== E1 ubiquitin-activating enzyme (LOC100382860) in Zea mays ==

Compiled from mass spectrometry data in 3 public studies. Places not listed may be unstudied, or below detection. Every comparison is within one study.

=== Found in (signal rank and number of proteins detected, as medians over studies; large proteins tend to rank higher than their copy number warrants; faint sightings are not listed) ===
- leaf [rank 620 of 1200 (1 study)]
- root [rank 1300 of 3100 (2 studies, 380 to 2200)]

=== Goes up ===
- PEG osmotic stress vs control in sensitive line [leaves of popcorn maize seedlings of the osmotic-sensitive inbred line 1877-3]: quantified only in Sensitive PEG (n=3)